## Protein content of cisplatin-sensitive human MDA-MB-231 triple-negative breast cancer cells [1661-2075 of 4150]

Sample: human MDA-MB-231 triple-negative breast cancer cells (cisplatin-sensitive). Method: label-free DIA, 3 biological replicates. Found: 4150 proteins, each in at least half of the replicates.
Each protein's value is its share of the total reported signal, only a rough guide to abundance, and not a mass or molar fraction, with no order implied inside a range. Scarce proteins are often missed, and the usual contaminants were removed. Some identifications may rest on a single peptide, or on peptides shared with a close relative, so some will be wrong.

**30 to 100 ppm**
  AAAS, Aladin [Q9NRG9]
  AAK1, AP2-associated protein kinase 1 [Q2M2I8]
  AAMP, Angio-associated migratory cell protein [Q13685]
  ABCF3, ATP-binding cassette sub-family F member 3 [Q9NUQ8]
  ACAA1, 3-ketoacyl-CoA thiolase, peroxisomal [P09110]
  ACAD9, Complex I assembly factor ACAD9, mitochondrial [Q9H845]
  ACP2, Lysosomal acid phosphatase [P11117]
  ADH7, All-trans-retinol dehydrogenase [NAD(+)] ADH7 [P40394]
  AEBP1, Adipocyte enhancer-binding protein 1 [Q8IUX7]
  AGK, Acylglycerol kinase, mitochondrial [Q53H12]
  AGPAT4, 1-acyl-sn-glycerol-3-phosphate acyltransferase delta [Q9NRZ5]
  ALDH3A2, Aldehyde dehydrogenase family 3 member A2 [P51648]
  ALG5, Dolichyl-phosphate beta-glucosyltransferase [Q9Y673]
  ANAPC4, Anaphase-promoting complex subunit 4 [Q9UJX5]
  APEH, Acylamino-acid-releasing enzyme [P13798]
  ARHGEF1, Rho guanine nucleotide exchange factor 1 [Q92888]
  ARHGEF2, Rho guanine nucleotide exchange factor 2 [Q92974]
  ARHGEF7, Rho guanine nucleotide exchange factor 7 [Q14155]
  ARL2, ADP-ribosylation factor-like protein 2 [P36404]
  ASH2L, Set1/Ash2 histone methyltransferase complex subunit ASH2 [Q9UBL3]
  ASPH, Aspartyl/asparaginyl beta-hydroxylase [Q12797]
  ATAD2, ATPase family AAA domain-containing protein 2 [Q6PL18]
  ATAD3B, ATPase family AAA domain-containing protein 3B [Q5T9A4]
  ATG5, Autophagy protein 5 [Q9H1Y0]
  ATL2, Atlastin-2 [Q8NHH9]
  ATPAF1, ATP synthase mitochondrial F1 complex assembly factor 1 [Q5TC12]
  BABAM2, BRISC and BRCA1-A complex member 2 [Q9NXR7]
  BACE1, Beta-secretase 1 [P56817]
  BBLN, Bublin coiled-coil protein [Q9BUW7]
  BICD2, Protein bicaudal D homolog 2 [Q8TD16]
  BMP2K, BMP-2-inducible protein kinase [Q9NSY1]
  BNIP1, Vesicle transport protein SEC20 [Q12981]
  BOLA2, BolA-like protein 2 [Q9H3K6]
  BRCC3, Lys-63-specific deubiquitinase BRCC36 [P46736]
  BRI3, Membrane protein BRI3 [O95415]
  C12orf57, Protein C10 [Q99622]
  CAPN6, Calpain-6 [Q9Y6Q1]
  CAPZA1, F-actin-capping protein subunit alpha-1 [P52907]
  CASP1, Caspase-1 [P29466]
  CBR3, Carbonyl reductase [NADPH] 3 [O75828]
  CCAR2, Cell cycle and apoptosis regulator protein 2 [Q8N163]
  CCNK, Cyclin-K [O75909]
  CD2BP2, CD2 antigen cytoplasmic tail-binding protein 2 [O95400]
  CDC73, Parafibromin [Q6P1J9]
  CDIPT, CDP-diacylglycerol--inositol 3-phosphatidyltransferase [O14735]
  CDK11B, Cyclin-dependent kinase 11B [P21127]
  CDK2, Cyclin-dependent kinase 2 [P24941]
  CDK9, Cyclin-dependent kinase 9 [P50750]
  CDKN2C, Cyclin-dependent kinase 4 inhibitor C [P42773]
  CEP85, Centrosomal protein of 85 kDa [Q6P2H3]
  CERT1, Ceramide transfer protein [Q9Y5P4]
  CHERP, Calcium homeostasis endoplasmic reticulum protein [Q8IWX8]
  CHMP2B, Charged multivesicular body protein 2b [Q9UQN3]
  CIAPIN1, Anamorsin [Q6FI81]
  CLINT1, Clathrin interactor 1 [Q14677]
  CLIP2, CAP-Gly domain-containing linker protein 2 [Q9UDT6]
  CLPX, ATP-dependent clpX-like chaperone, mitochondrial [O76031]
  CNOT1, CCR4-NOT transcription complex subunit 1 [A5YKK6]
  CNOT2, CCR4-NOT transcription complex subunit 2 [Q9NZN8]
  CNPY4, Protein canopy homolog 4 [Q8N129]
  COASY, Bifunctional coenzyme A synthase [Q13057]
  COL6A3, Collagen alpha-3(VI) chain [P12111]
  CPD, Carboxypeptidase D [O75976]
  CPSF2, Cleavage and polyadenylation specificity factor subunit 2 [Q9P2I0]
  CPT2, Carnitine O-palmitoyltransferase 2, mitochondrial [P23786]
  CREB1, Cyclic AMP-responsive element-binding protein 1 [P16220]
  CRELD2, Protein disulfide isomerase CRELD2 [Q6UXH1]
  CRLF3, Cytokine receptor-like factor 3 [Q8IUI8]
  CRYZ, Quinone oxidoreductase [Q08257]
  CSK, Tyrosine-protein kinase CSK [P41240]
  CSNK2A2, Casein kinase II subunit alpha' [P19784]
  CSTF1, Cleavage stimulation factor subunit 1 [Q05048]
  CSTF3, Cleavage stimulation factor subunit 3 [Q12996]
  CTBP1, C-terminal-binding protein 1 [Q13363]
  CTH, Cystathionine gamma-lyase [P32929]
  CTNNBL1, Beta-catenin-like protein 1 [Q8WYA6]
  CTR9, RNA polymerase-associated protein CTR9 homolog [Q6PD62]
  CUL3, Cullin-3 [Q13618]
  CUL4B, Cullin-4B [Q13620]
  CUL5, Cullin-5 [Q93034]
  CYP20A1, Cytochrome P450 20A1 [Q6UW02]
  DAP3, Small ribosomal subunit protein mS29 [P51398]
  DARS2, Aspartate--tRNA ligase, mitochondrial [Q6PI48]
  DCAF13, DDB1- and CUL4-associated factor 13 [Q9NV06]
  DCK, Deoxycytidine kinase [P27707]
  DDX24, ATP-dependent RNA helicase DDX24 [Q9GZR7]
  DENND10P1/DENND10, Putative DENN domain-containing protein 10 B [Q6NSW5]
  DHRS1, Dehydrogenase/reductase SDR family member 1 [Q96LJ7]
  DHX29, ATP-dependent RNA helicase DHX29 [Q7Z478]
  DHX30, ATP-dependent RNA helicase DHX30 [Q7L2E3]
  DHX36, ATP-dependent DNA/RNA helicase DHX36 [Q9H2U1]
  DNAJC13, DnaJ homolog subfamily C member 13 [O75165]
  DNAJC19, Mitochondrial import inner membrane translocase subunit TIM14 [Q96DA6]
  DNPEP, Aspartyl aminopeptidase [Q9ULA0]
  DPF2, Zinc finger protein ubi-d4 [Q92785]
  DPM1, Dolichol-phosphate mannosyltransferase subunit 1 [O60762]
  DPP9, Dipeptidyl peptidase 9 [Q86TI2]
  DSP, Desmoplakin [P15924]
  ECPAS, Proteasome adapter and scaffold protein ECM29 [Q5VYK3]
  EED, Polycomb protein EED [O75530]
  EEF1E1, Eukaryotic translation elongation factor 1 epsilon-1 [O43324]
  EMC6, ER membrane protein complex subunit 6 [Q9BV81]
  EMC7, Endoplasmic reticulum membrane protein complex subunit 7 [Q9NPA0]
  EMG1, Ribosomal RNA small subunit methyltransferase NEP1 [Q92979]
  EML1, Echinoderm microtubule-associated protein-like 1 [O00423]
  ENOPH1, Enolase-phosphatase E1 [Q9UHY7]
  ENSA, Alpha-endosulfine [O43768]
  EPB41L1, Band 4.1-like protein 1 [Q9H4G0]
  EPS15L1, Epidermal growth factor receptor substrate 15-like 1 [Q9UBC2]
  EPS8, Epidermal growth factor receptor kinase substrate 8 [Q12929]
  ESYT2, Extended synaptotagmin-2 [A0FGR8]
  EXOC3, Exocyst complex component 3 [O60645]
  EXOSC1, Exosome complex component CSL4 [Q9Y3B2]
  EXOSC10, Exosome complex component 10 [Q01780]
  EXOSC3, Exosome complex component RRP40 [Q9NQT5]
  EXOSC7, Exosome complex component RRP42 [Q15024]
  EXOSC9, Exosome complex component RRP45 [Q06265]
  FAF1, FAS-associated factor 1 [Q9UNN5]
  FAM50A, Protein FAM50A [Q14320]
  FERMT2, Fermitin family homolog 2 [Q96AC1]
  FIP1L1, Pre-mRNA 3'-end-processing factor FIP1 [Q6UN15]
  FNTA, Protein farnesyltransferase/geranylgeranyltransferase type-1 subunit alpha [P49354]
  FUNDC2, FUN14 domain-containing protein 2 [Q9BWH2]
  FXN, Frataxin, mitochondrial [Q16595]
  FXR1, RNA-binding protein FXR1 [P51114]
  GABARAPL2, Gamma-aminobutyric acid receptor-associated protein-like 2 [P60520]
  GBF1, Golgi-specific brefeldin A-resistance guanine nucleotide exchange factor 1 [Q92538]
  GCC2, GRIP and coiled-coil domain-containing protein 2 [Q8IWJ2]
  GCSH, Glycine cleavage system H protein, mitochondrial [P23434]
  GINS1, DNA replication complex GINS protein PSF1 [Q14691]
  GIT1, ARF GTPase-activating protein GIT1 [Q9Y2X7]
  GLRX, Glutaredoxin-1 [P35754]
  GLYR1, Cytokine-like nuclear factor N-PAC [Q49A26]
  GNG12, Guanine nucleotide-binding protein G(I)/G(S)/G(O) subunit gamma-12 [Q9UBI6]
  GNL1, Guanine nucleotide-binding protein-like 1 [P36915]
  GNL3, Guanine nucleotide-binding protein-like 3 [Q9BVP2]
  GPAT3, Glycerol-3-phosphate acyltransferase 3 [Q53EU6]
  GPKOW, G-patch domain and KOW motifs-containing protein [Q92917]
  GPT, Alanine aminotransferase 1 [P24298]
  GPT2, Alanine aminotransferase 2 [Q8TD30]
  GTF2A1, Transcription initiation factor IIA subunit 1 [P52655]
  GTF2F2, General transcription factor IIF subunit 2 [P13984]
  GYS1, Glycogen [starch] synthase, muscle [P13807]
  HAT1, Histone acetyltransferase type B catalytic subunit [O14929]
  HECTD1, E3 ubiquitin-protein ligase HECTD1 [Q9ULT8]
  HELLS, Lymphoid-specific helicase [Q9NRZ9]
  HIBADH, 3-hydroxyisobutyrate dehydrogenase, mitochondrial [P31937]
  HLA-B, HLA class I histocompatibility antigen, B alpha chain [P01889]
  HNRNPH3, Heterogeneous nuclear ribonucleoprotein H3 [P31942]
  HOOK3, Protein Hook homolog 3 [Q86VS8]
  HRAS, GTPase HRas [P01112]
  HSP90AA2P, Heat shock protein HSP 90-alpha A2 [Q14568]
  HSPBP1, Hsp70-binding protein 1 [Q9NZL4]
  HTATIP2, Protein HTATIP2 [Q9BUP3]
  HTRA1, Serine protease HTRA1 [Q92743]
  IDI1, Isopentenyl-diphosphate Delta-isomerase 1 [Q13907]
  IGBP1, Immunoglobulin-binding protein 1 [P78318]
  IMP4, U3 small nucleolar ribonucleoprotein protein IMP4 [Q96G21]
  INTS11, Integrator complex subunit 11 [Q5TA45]
  IP6K3, Inositol hexakisphosphate kinase 3 [Q96PC2]
  IPO8, Importin-8 [O15397]
  IQGAP3, Ras GTPase-activating-like protein IQGAP3 [Q86VI3]
  IST1, IST1 homolog [P53990]
  ITGA5, Integrin alpha-5 [P08648]
  ITPR3, Inositol 1,4,5-trisphosphate-gated calcium channel ITPR3 [Q14573]
  IVD, Isovaleryl-CoA dehydrogenase, mitochondrial [P26440]
  JUND, Transcription factor JunD [P17535]
  KANK2, KN motif and ankyrin repeat domain-containing protein 2 [Q63ZY3]
  KIF11, Kinesin-like protein KIF11 [P52732]
  KIF12, Kinesin-like protein KIF12 [Q96FN5]
  KIF4A, Chromosome-associated kinesin KIF4A [O95239]
  KIFC1, Kinesin-like protein KIFC1 [Q9BW19]
  L1CAM, Neural cell adhesion molecule L1 [P32004]
  LANCL2, LanC-like protein 2 [Q9NS86]
  LARP4B, La-related protein 4B [Q92615]
  LBR, Delta(14)-sterol reductase LBR [Q14739]
  LEMD2, LEM domain-containing protein 2 [Q8NC56]
  LIN54, Protein lin-54 homolog [Q6MZP7]
  LIN7C, Protein lin-7 homolog C [Q9NUP9]
  LNPEP, Leucyl-cystinyl aminopeptidase [Q9UIQ6]
  LPL, Lipoprotein lipase [P06858]
  LRRC40, Leucine-rich repeat-containing protein 40 [Q9H9A6]
  LUC7L, Putative RNA-binding protein Luc7-like 1 [Q9NQ29]
  LUC7L3, Luc7-like protein 3 [O95232]
  LYPLA1, Acyl-protein thioesterase 1 [O75608]
  LYPLA2, Acyl-protein thioesterase 2 [O95372]
  MAGED2, Melanoma-associated antigen D2 [Q9UNF1]
  MAOA, Amine oxidase [flavin-containing] A [P21397]
  MAP2K2, Dual specificity mitogen-activated protein kinase kinase 2 [P36507]
  MAP3K3, Mitogen-activated protein kinase kinase kinase 3 [Q99759]
  MAPK14, Mitogen-activated protein kinase 14 [Q16539]
  MAT2B, Methionine adenosyltransferase 2 subunit beta [Q9NZL9]
  MBD3, Methyl-CpG-binding domain protein 3 [O95983]
  MCU, Calcium uniporter protein, mitochondrial [Q8NE86]
  ME1, NADP-dependent malic enzyme [P48163]
  ME2, NAD-dependent malic enzyme, mitochondrial [P23368]
  MLF2, Myeloid leukemia factor 2 [Q15773]
  MMS19, MMS19 nucleotide excision repair protein homolog [Q96T76]
  MOCS2, Molybdopterin synthase sulfur carrier subunit [O96033]
  MRPL11, Large ribosomal subunit protein uL11m [Q9Y3B7]
  MRPL2, Large ribosomal subunit protein uL2m [Q5T653]
  MRPL43, Large ribosomal subunit protein mL43 [Q8N983]
  MTA1, Metastasis-associated protein MTA1 [Q13330]
  MTDH, Protein LYRIC [Q86UE4]
  MTPN, Myotrophin [P58546]
  MTREX, Exosome RNA helicase MTR4 [P42285]
  MTX2, Metaxin-2 [O75431]
  MYO18A, Unconventional myosin-XVIIIa [Q92614]
  MYO5A, Unconventional myosin-Va [Q9Y4I1]
  NAA35, N-alpha-acetyltransferase 35, NatC auxiliary subunit [Q5VZE5]
  NAPG, Gamma-soluble NSF attachment protein [Q99747]
  NAT10, RNA cytidine acetyltransferase [Q9H0A0]
  NCAPG, Condensin complex subunit 3 [Q9BPX3]
  NCAPH, Condensin complex subunit 2 [Q15003]
  NCBP2, Nuclear cap-binding protein subunit 2 [P52298]
  NCEH1, Neutral cholesterol ester hydrolase 1 [Q6PIU2]
  NDRG1, Protein NDRG1 [Q92597]
  NDUFA10, NADH dehydrogenase [ubiquinone] 1 alpha subcomplex subunit 10, mitochondrial [O95299]
  NDUFA8, NADH dehydrogenase [ubiquinone] 1 alpha subcomplex subunit 8 [P51970]
  NDUFV2, NADH dehydrogenase [ubiquinone] flavoprotein 2, mitochondrial [P19404]
  NEDD4L, E3 ubiquitin-protein ligase NEDD4-like [Q96PU5]
  NEK7, Serine/threonine-protein kinase Nek7 [Q8TDX7]
  NEMF, Ribosome quality control complex subunit NEMF [O60524]
  NFIB, Nuclear factor 1 B-type [O00712]
  NFIC, Nuclear factor 1 C-type [P08651]
  NFU1, NFU1 iron-sulfur cluster scaffold homolog, mitochondrial [Q9UMS0]
  NIT2, Omega-amidase NIT2 [Q9NQR4]
  NLN, Neurolysin, mitochondrial [Q9BYT8]
  NNT, NAD(P) transhydrogenase, mitochondrial [Q13423]
  NOA1, Nitric oxide-associated protein 1 [Q8NC60]
  NOB1, RNA-binding protein NOB1 [Q9ULX3]
  NRDC, Nardilysin [O43847]
  NUDT3, Diphosphoinositol polyphosphate phosphohydrolase 1 [O95989]
  NUFIP2, FMR1-interacting protein NUFIP2 [Q7Z417]
  NUP133, Nuclear pore complex protein Nup133 [Q8WUM0]
  NUP160, Nuclear pore complex protein Nup160 [Q12769]
  NUP205, Nuclear pore complex protein Nup205 [Q92621]
  NUP214, Nuclear pore complex protein Nup214 [P35658]
  NVL, Nuclear valosin-containing protein-like [O15381]
  OGT, UDP-N-acetylglucosamine--peptide N-acetylglucosaminyltransferase 110 kDa subunit [O15294]
  OPA1, Dynamin-like GTPase OPA1, mitochondrial [O60313]
  PAF1, RNA polymerase II-associated factor 1 homolog [Q8N7H5]
  PAK3, Serine/threonine-protein kinase PAK 3 [O75914]
  PALLD, Palladin [Q8WX93]
  PARVA, Alpha-parvin [Q9NVD7]
  PC, Pyruvate carboxylase, mitochondrial [P11498]
  PCBD1, Pterin-4-alpha-carbinolamine dehydratase [P61457]
  PCBD2, Pterin-4-alpha-carbinolamine dehydratase 2 [Q9H0N5]
  PCLAF, PCNA-associated factor [Q15004]
  PCYT2, Ethanolamine-phosphate cytidylyltransferase [Q99447]
  PDLIM5, PDZ and LIM domain protein 5 [Q96HC4]
  PDXDC1, Pyridoxal-dependent decarboxylase domain-containing protein 1 [Q6P996]
  PDXP, Chronophin [Q96GD0]
  PELP1, Proline-, glutamic acid- and leucine-rich protein 1 [Q8IZL8]
  PEX14, Peroxisomal membrane protein PEX14 [O75381]
  PFDN4, Prefoldin subunit 4 [Q9NQP4]
  PFKL, ATP-dependent 6-phosphofructokinase, liver type [P17858]
  PGPEP1, Pyroglutamyl-peptidase 1 [Q9NXJ5]
  PICALM, Phosphatidylinositol-binding clathrin assembly protein [Q13492]
  PIGS, GPI-anchor transamidase component PIGS [Q96S52]
  PITPNA, Phosphatidylinositol transfer protein alpha isoform [Q00169]
  PLBD2, Putative phospholipase B-like 2 [Q8NHP8]
  PLPP3, Phospholipid phosphatase 3 [O14495]
  PLRG1, Pleiotropic regulator 1 [O43660]
  PLS1, Plastin-1 [Q14651]
  PLXNB2, Plexin-B2 [O15031]
  PMPCB, Mitochondrial-processing peptidase subunit beta [O75439]
  PNO1, RNA-binding protein PNO1 [Q9NRX1]
  POLDIP2, Polymerase delta-interacting protein 2 [Q9Y2S7]
  POLDIP3, Polymerase delta-interacting protein 3 [Q9BY77]
  POLR2D, DNA-directed RNA polymerase II subunit RPB4 [O15514]
  PON3, Serum paraoxonase/lactonase 3 [Q15166]
  POP1, Ribonucleases P/MRP protein subunit POP1 [Q99575]
  PPAT, Amidophosphoribosyltransferase [Q06203]
  PPIE, Peptidyl-prolyl cis-trans isomerase E [Q9UNP9]
  PPIF, Peptidyl-prolyl cis-trans isomerase F, mitochondrial [P30405]
  PPL, Periplakin [O60437]
  PPP1R10, Serine/threonine-protein phosphatase 1 regulatory subunit 10 [Q96QC0]
  PPP1R12A, Protein phosphatase 1 regulatory subunit 12A [O14974]
  PPP1R9B, Neurabin-2 [Q96SB3]
  PPP4R1, Serine/threonine-protein phosphatase 4 regulatory subunit 1 [Q8TF05]
  PPP4R3A, Serine/threonine-protein phosphatase 4 regulatory subunit 3A [Q6IN85]
  PRKAG1, 5'-AMP-activated protein kinase subunit gamma-1 [P54619]
  PRKAR1A, cAMP-dependent protein kinase type I-alpha regulatory subunit [P10644]
  PRKAR2B, cAMP-dependent protein kinase type II-beta regulatory subunit [P31323]
  PRKCA, Protein kinase C alpha type [P17252]
  PRPF38A, Pre-mRNA-splicing factor 38A [Q8NAV1]
  PRRC2C, Protein PRRC2C [Q9Y520]
  PSME4, Proteasome activator complex subunit 4 [Q14997]
  PSPC1, Paraspeckle component 1 [Q8WXF1]
  PTBP3, Polypyrimidine tract-binding protein 3 [O95758]
  PTP4A1, Protein tyrosine phosphatase type IVA 1 [Q93096]
  PTPN23, Tyrosine-protein phosphatase non-receptor type 23 [Q9H3S7]
  PWP1, Periodic tryptophan protein 1 homolog [Q13610]
  PWP2, Periodic tryptophan protein 2 homolog [Q15269]
  RABIF, Guanine nucleotide exchange factor MSS4 [P47224]
  RAP1GDS1, Rap1 GTPase-GDP dissociation stimulator 1 [P52306]
  RBM17, Splicing factor 45 [Q96I25]
  RBMS1, RNA-binding motif, single-stranded-interacting protein 1 [P29558]
  RBMS2, RNA-binding motif, single-stranded-interacting protein 2 [Q15434]
  RCN2, Reticulocalbin-2 [Q14257]
  RNF2, E3 ubiquitin-protein ligase RING2 [Q99496]
  RNPEP, Aminopeptidase B [Q9H4A4]
  RPF2, Ribosome production factor 2 homolog [Q9H7B2]
  RPP30, Ribonuclease P protein subunit p30 [P78346]
  RPRD1B, Regulation of nuclear pre-mRNA domain-containing protein 1B [Q9NQG5]
  RPS19BP1, Active regulator of SIRT1 [Q86WX3]
  RPS6KA4, Ribosomal protein S6 kinase alpha-4 [O75676]
  RRAGA, Ras-related GTP-binding protein A [Q7L523]
  RRP15, RRP15-like protein [Q9Y3B9]
  RRS1, Ribosome biogenesis regulatory protein homolog [Q15050]
  RWDD1, RWD domain-containing protein 1 [Q9H446]
  RWDD4, RWD domain-containing protein 4 [Q6NW29]
  SART1, U4/U6.U5 tri-snRNP-associated protein 1 [O43290]
  SBNO1, Protein strawberry notch homolog 1 [A3KN83]
  SCCPDH, Saccharopine dehydrogenase-like oxidoreductase [Q8NBX0]
  SCP2, Sterol carrier protein 2 [P22307]
  SCYL1, N-terminal kinase-like protein [Q96KG9]
  SEC24B, Protein transport protein Sec24B [O95487]
  SEH1L, Nucleoporin SEH1 [Q96EE3]
  SEL1L, Protein sel-1 homolog 1 [Q9UBV2]
  SELENOF, Selenoprotein F [O60613]
  SETD3, Actin-histidine N-methyltransferase [Q86TU7]
  SF3A3, Splicing factor 3A subunit 3 [Q12874]
  SH3GLB2, Endophilin-B2 [Q9NR46]
  SH3PXD2B, SH3 and PX domain-containing protein 2B [A1X283]
  SIK3, Serine/threonine-protein kinase SIK3 [Q9Y2K2]
  SLC25A1, Tricarboxylate transport protein, mitochondrial [P53007]
  SLC2A1, Solute carrier family 2, facilitated glucose transporter member 1 [P11166]
  SLC7A5/SLC7A6/SLC7A7, Large neutral amino acids transporter small subunit 1 [Q01650]
  SMAP1, Stromal membrane-associated protein 1 [Q8IYB5]
  SMCHD1, Structural maintenance of chromosomes flexible hinge domain-containing protein 1 [A6NHR9]
  SMG7, Nonsense-mediated mRNA decay factor SMG7 [Q92540]
  SNF8, Vacuolar-sorting protein SNF8 [Q96H20]
  SNRPGP15/SNRPG, Putative small nuclear ribonucleoprotein G-like protein 15 [A8MWD9]
  SNX17, Sorting nexin-17 [Q15036]
  SOD1, Superoxide dismutase [Cu-Zn] [P00441]
  SP1, Transcription factor Sp1 [P08047]
  SPAG7, Sperm-associated antigen 7 [O75391]
  SPARC, SPARC [P09486]
  SPATS2, Spermatogenesis-associated serine-rich protein 2 [Q86XZ4]
  SRP72, Signal recognition particle subunit SRP72 [O76094]
  SRPK2, SRSF protein kinase 2 [P78362]
  SRPRA, Signal recognition particle receptor subunit alpha [P08240]
  SRRM1, Serine/arginine repetitive matrix protein 1 [Q8IYB3]
  SRSF10, Serine/arginine-rich splicing factor 10 [O75494]
  STAT3, Signal transducer and activator of transcription 3 [P40763]
  STAT5A, Signal transducer and activator of transcription 5A [P42229]
  STIM1, Stromal interaction molecule 1 [Q13586]
  STRBP, Spermatid perinuclear RNA-binding protein [Q96SI9]
  STRIP1, Striatin-interacting protein 1 [Q5VSL9]
  STX8, Syntaxin-8 [Q9UNK0]
  SUCLG2, Succinate--CoA ligase [GDP-forming] subunit beta, mitochondrial [Q96I99]
  SUPT4H1, Transcription elongation factor SPT4 [P63272]
  SUPT6H, Transcription elongation factor SPT6 [Q7KZ85]
  SURF4, Surfeit locus protein 4 [O15260]
  SWAP70, Switch-associated protein 70 [Q9UH65]
  TBCD, Tubulin-specific chaperone D [Q9BTW9]
  TECR, Very-long-chain enoyl-CoA reductase [Q9NZ01]
  TES, Testin [Q9UGI8]
  TFB1M, Dimethyladenosine transferase 1, mitochondrial [Q8WVM0]
  TFG, Protein TFG [Q92734]
  TGM2, Protein-glutamine gamma-glutamyltransferase 2 [P21980]
  THUMPD3, tRNA (guanine(6)-N(2))-methyltransferase THUMP3 [Q9BV44]
  TIMM17B, Mitochondrial import inner membrane translocase subunit Tim17-B [O60830]
  TIMM23/TIMM23B, Mitochondrial import inner membrane translocase subunit Tim23 [O14925]
  TM9SF2, Transmembrane 9 superfamily member 2 [Q99805]
  TMEM11, Transmembrane protein 11, mitochondrial [P17152]
  TMEM263, Transmembrane protein 263 [Q8WUH6]
  TMEM9B, Transmembrane protein 9B [Q9NQ34]
  TOMM22, Mitochondrial import receptor subunit TOM22 homolog [Q9NS69]
  TOMM40, Mitochondrial import receptor subunit TOM40 homolog [O96008]
  TRIP10, Cdc42-interacting protein 4 [Q15642]
  TRIP12, E3 ubiquitin-protein ligase TRIP12 [Q14669]
  TRIR, Telomerase RNA component interacting RNase [Q9BQ61]
  TRMT6, tRNA (adenine(58)-N(1))-methyltransferase non-catalytic subunit TRM6 [Q9UJA5]
  TRMT61A, tRNA (adenine(58)-N(1))-methyltransferase catalytic subunit TRMT61A [Q96FX7]
  TSG101, Tumor susceptibility gene 101 protein [Q99816]
  TSR1, Pre-rRNA-processing protein TSR1 homolog [Q2NL82]
  TUBB2B, Tubulin beta-2B chain [Q9BVA1]
  TWF2, Twinfilin-2 [Q6IBS0]
  TXLNA, Alpha-taxilin [P40222]
  UBE2A, Ubiquitin-conjugating enzyme E2 A [P49459]
  UBE2C, Ubiquitin-conjugating enzyme E2 C [O00762]
  UBE2H, Ubiquitin-conjugating enzyme E2 H [P62256]
  UBE3A, Ubiquitin-protein ligase E3A [Q05086]
  UBE3C, Ubiquitin-protein ligase E3C [Q15386]
  UBXN4, UBX domain-containing protein 4 [Q92575]
  UFC1, Ubiquitin-fold modifier-conjugating enzyme 1 [Q9Y3C8]
  UFD1, Ubiquitin recognition factor in ER-associated degradation protein 1 [Q92890]
  UGT1A9/UGT1A6/UGT1A1/…, UDP-glucuronosyltransferase 1A9 [O60656]
  UNC45A, Protein unc-45 homolog A [Q9H3U1]
  UQCRQ, Cytochrome b-c1 complex subunit 8 [O14949]
  USP4, Ubiquitin carboxyl-terminal hydrolase 4 [Q13107]
  USP9X, Ubiquitin carboxyl-terminal hydrolase 9X [Q93008]
  UTP15, U3 small nucleolar RNA-associated protein 15 homolog [Q8TED0]
  UTP3, Something about silencing protein 10 [Q9NQZ2]
  VKORC1L1, Vitamin K epoxide reductase complex subunit 1-like protein 1 [Q8N0U8]
  VPS13C, Intermembrane lipid transfer protein VPS13C [Q709C8]
  VPS35L, VPS35 endosomal protein-sorting factor-like [Q7Z3J2]
  VPS4A, Vacuolar protein sorting-associated protein 4A [Q9UN37]
  VRK1, Serine/threonine-protein kinase VRK1 [Q99986]
  WASH3P/WASH2P, Putative WAS protein family homolog 3 [C4AMC7]
  WASHC5, WASH complex subunit 5 [Q12768]
  WBP2, WW domain-binding protein 2 [Q969T9]
  WDR5, WD repeat-containing protein 5 [P61964]
  WNK1, Serine/threonine-protein kinase WNK1 [Q9H4A3]
  WTAP, Pre-mRNA-splicing regulator WTAP [Q15007]
  XAB2, Pre-mRNA-splicing factor SYF1 [Q9HCS7]
  XRN2, 5'-3' exoribonuclease 2 [Q9H0D6]
  YIPF4, Protein YIPF4 [Q9BSR8]
  ZC3H15, Zinc finger CCCH domain-containing protein 15 [Q8WU90]
  ZC3H18, Zinc finger CCCH domain-containing protein 18 [Q86VM9]
  ZFYVE16, Zinc finger FYVE domain-containing protein 16 [Q7Z3T8]
  ZMPSTE24, CAAX prenyl protease 1 homolog [O75844]